Title: nad9 (30 kDa subunit of complex I NADH dehydrogenase) in Triticum aestivum [Q35980]

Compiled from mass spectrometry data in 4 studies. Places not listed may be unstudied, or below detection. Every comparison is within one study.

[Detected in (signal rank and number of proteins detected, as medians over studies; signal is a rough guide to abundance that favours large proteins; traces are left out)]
  sub-aleurone | rank 210 of 710 (1 study)
  endosperm transfer cells | rank 250 of 900 (1 study)
  aleurone | rank 310 of 810 (1 study)
  root | rank 900 of 6100 (1 study)
  starchy endosperm | rank 440 of 830 (1 study)
  leaf | rank 1300 of 4100 (1 study)
  wheat flour | rank 1100 of 1900 (1 study)
  sourdough bread (microbial community with Triticum aestivum) | rank 1100 of 1800 (1 study)
  sourdough (microbial community with Triticum aestivum) | rank 1600 of 2500 (1 study)